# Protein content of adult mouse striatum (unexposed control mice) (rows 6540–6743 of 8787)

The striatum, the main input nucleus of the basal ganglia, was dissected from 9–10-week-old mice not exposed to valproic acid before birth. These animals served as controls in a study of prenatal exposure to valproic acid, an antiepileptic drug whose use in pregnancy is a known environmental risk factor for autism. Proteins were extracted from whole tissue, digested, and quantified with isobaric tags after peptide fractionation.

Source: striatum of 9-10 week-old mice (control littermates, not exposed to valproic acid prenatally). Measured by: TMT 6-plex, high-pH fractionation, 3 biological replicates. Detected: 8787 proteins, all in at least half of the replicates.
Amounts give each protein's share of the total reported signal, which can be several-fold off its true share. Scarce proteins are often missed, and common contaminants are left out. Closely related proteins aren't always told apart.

rank	gene	protein id	share (ppm)
6540	Ttc8	Q8VD72	16
6541	Camk1g	Q91VB2	16
6542	Senp3	Q9EP97	16
6543	Dnaaf5	B9EJR8	16
6544	Nol10	Q5RJG1	16
6545	Arl5a	Q80ZU0	16
6546	Krr1	Q8BGA5	16
6547	Gcsh	Q91WK5	16
6548	Nab2	Q61127	16
6549	Egln1	Q91YE3	16
6550	Tnfaip8l1	Q8K288	16
6551	Fam234a	Q8C0Z1	16
6552	Znf281	Q99LI5	16
6553	Kbtbd4	Q8R179	16
6554	Nwd1	A6H603	16
6555	Exosc7	Q9D0M0	16
6556	Gtpbp6	Q3U6U5	16
6557	Dck	P43346	16
6558	Cblb	Q3TTA7	16
6559	Vps37d	Q810I0	16
6560	Znf260	Q62513	16
6561	Ercc5	P35689	16
6562	Niban1	Q3UW53	16
6563	Large1	Q9Z1M7	16
6564	Frmd5	Q6P5H6	16
6565	Tmem51	Q99LG1	16
6566	H2-K1	P01902	16
6567	Hmgcll1	Q8JZS7	16
6568	Gps2	Q921N8	16
6569	Sphk2	Q9JIA7	16
6570	Cdc26	Q99JP4	16
6571	Cptp	Q8BS40	16
6572	F11r	O88792	16
6573	Wdr73	Q9CWR1	16
6574	Plekha2	Q9ERS5	16
6575	Apoa1	Q00623	16
6576	Gon7	P0C8B4	16
6577	Cbx6	Q9DBY5	16
6578	Hmg20a	Q9DC33	16
6579	Kat7	Q5SVQ0	16
6580	Rbm19	Q8R3C6	16
6581	Kcnj11	Q61743	16
6582	Rnf13	O54965	16
6583	Lrif1	Q8CDD9	16
6584	Sstr2	P30875	16
6585	Senp8	Q9D2Z4	16
6586	Uba52	P62984	16
6587	Nop14	Q8R3N1	16
6588	Lsm3	P62311	16
6589	Kcns2	O35174	16
6590	Plekho1	Q9JIY0	16
6591	Msl1	Q6PDM1	16
6592	Q8C5K5	Q8C5K5	16
6593	Fastkd5	Q7TMV3	16
6594	Slc39a14	Q75N73	16
6595	Per1	O35973	16
6596	Rac2	Q05144	16
6597	Zfyve21	Q8VCM3	16
6598	Ergic2	Q9CR89	16
6599	Lipt1	Q8VCM4	16
6600	Kdm4b	Q91VY5	16
6601	Commd1	Q8K4M5	16
6602	Vma12	Q5SYH2	16
6603	Mt2	P02798	16
6604	Rabac1	Q9Z0S9	16
6605	Ube2e3	P52483	16
6606	Gbp3	Q61107	16
6607	Parp14	Q2EMV9	16
6608	Elovl4	Q9EQC4	16
6609	Stat2	Q9WVL2	16
6610	Aagab	Q8R2R3	16
6611	Galnt1	O08912	16
6612	Mrc1	Q61830	16
6613	Macir	Q8VEB3	16
6614	Fgd6	Q69ZL1	16
6615	Mfhas1	Q3V1N1	16
6616	Nxt2	Q3UNA4	16
6617	Q3U595	Q3U595	16
6618	Tmem160	Q9D938	16
6619	Nudt14	Q9D142	16
6620	Bnip2	O54940	16
6621	H6pd	Q8CFX1	16
6622	Stambpl1	Q76N33	16
6623	Zc3h6	Q8BYK8	16
6624	Zeb2	Q9R0G7	16
6625	Impa2	Q91UZ5	16
6626	Fnip1	Q68FD7	16
6627	Xiap	Q60989	16
6628	Pdf	S4R2K0	16
6629	Wrap73	Q9JM98	16
6630	Nacc1	Q7TSZ8	16
6631	Utp6	Q8VCY6	16
6632	Pxk	Q8BX57	16
6633	Rell1	Q8K2J7	16
6634	Med4	Q9CQA5	16
6635	Pik3r3	Q64143	16
6636	Aplf	Q9D842	16
6637	Derl1	Q99J56	16
6638	Nek6	Q9ES70	16
6639	Msl3	Q9WVG9	15
6640	Poglut3	G5E897	15
6641	Kdm3a	Q6PCM1	15
6642	Shb	Q6PD21	15
6643	Hrh3	P58406	15
6644	Ice1	E9Q286	15
6645	Noc3l	Q8VI84	15
6646	Adgra1	Q8C4G9	15
6647	Smg7	Q5RJH6	15
6648	Camk2n1	Q6QWF9	15
6649	Dpy30	Q99LT0	15
6650	Slc35a2	Q9R0M8	15
6651	Manba	Q8K2I4	15
6652	Gpr107	Q8BUV8	15
6653	Dpy19l4	A2AJQ3	15
6654	Mad2l1	Q9Z1B5	15
6655	Edem3	Q2HXL6	15
6656	Bex2	Q9WTZ8	15
6657	Slc45a1	Q8BIV7	15
6658	Atn1	O35126	15
6659	Slitrk3	Q810B9	15
6660	Igsf11	P0C673	15
6661	Gadd45gip1	Q9CR59	15
6662	Xkr6	E9Q6C8	15
6663	Txndc17	Q9CQM5	15
6664	Tor1b	Q9ER41	15
6665	Raver1	Q9CW46	15
6666	Thoc6	Q5U4D9	15
6667	Vstm2a	Q8R0A6	15
6668	Wipf1	Q8K1I7	15
6669	Coq4	Q8BGB8	15
6670	Septin10	Q8C650	15
6671	Fam168a	Q8BGZ2	15
6672	Micall2	Q3TN34	15
6673	Klhdc4	Q921I2	15
6674	Fhod3	Q76LL6	15
6675	Mdm4	O35618	15
6676	Mbnl1	Q9JKP5	15
6677	Taf6	Q62311	15
6678	Vps72	Q62481	15
6679	Fam20b	Q8VCS3	15
6680	Rnf121	Q8R1Z9	15
6681	Dusp22	Q99N11	15
6682	Mrpl27	Q99N92	15
6683	Rpap2	Q8VC34	15
6684	Mcrs1	Q99L90	15
6685	Cnih2	O35089	15
6686	Cspp1	B2RX88	15
6687	Ptbp3	Q8BHD7	15
6688	Stard5	Q9EPQ7	15
6689	Dnph1	Q80VJ3	15
6690	Senp2	Q91ZX6	15
6691	Nsd3	Q6P2L6	15
6692	Bbs5	Q9CZQ9	15
6693	Srfbp1	Q9CZ91	15
6694	Ftsj3	Q9DBE9	15
6695	Snrpe	P62305	15
6696	Pycard	Q9EPB4	15
6697	Yju2	Q9D6J3	15
6698	Scyl3	Q9DBQ7	15
6699	Q9D937	Q9D937	15
6700	Ube2f	Q9CY34	15
6701	Fads6	Q80UG1	15
6702	Pgk2	P09041	15
6703	Rybp	Q8CCI5	15
6704	Lurap1	Q9D6I9	15
6705	Slc25a35	Q5SWT3	15
6706	Klhdc9	Q3USL1	15
6707	Olfml3	Q8BK62	15
6708	Coq10b	Q3THF9	15
6709	Fbxo7	Q3U7U3	15
6710	Alas1	Q8VC19	15
6711	Cfap20	Q8BTU1	15
6712	Atp23	Q9CWQ3	15
6713	Qtrt2	B8ZXI1	15
6714	Kat5	Q8CHK4	15
6715	Card19	Q9D1I2	15
6716	Vamp4	O70480	15
6717	Fuca1	Q99LJ1	15
6718	Adap2	Q8R2V5	15
6719	Slc35e1	Q8CD26	15
6720	Frs2	Q8C180	15
6721	Msrb3	Q8BU85	15
6722	Fdft1	P53798	15
6723	Pank1	Q8K4K6	15
6724	Spout1	Q3UHX9	15
6725	Lig4	Q8BTF7	15
6726	Dok4	Q99KE3	15
6727	Pex26	Q8BGI5	15
6728	Trip10	Q8CJ53	15
6729	Mex3d	Q3UE17	15
6730	Ciao2b	Q9D187	15
6731	Hdac9	Q99N13	15
6732	Pyroxd1	Q3TMV7	15
6733	Lmf1	Q3U3R4	15
6734	Lgals8	Q9JL15	15
6735	H2bc21	Q64524	15
6736	Tmem100	Q9CQG9	15
6737	Usp45	Q8K387	15
6738	Disp2	Q8CIP5	15
6739	Zfand6	Q9DCH6	15
6740	Scap	Q6GQT6	15
6741	Plekhd1	B2RPU2	15
6742	Tmem263	Q9DAM7	15
6743	Ovgp1	Q62010	15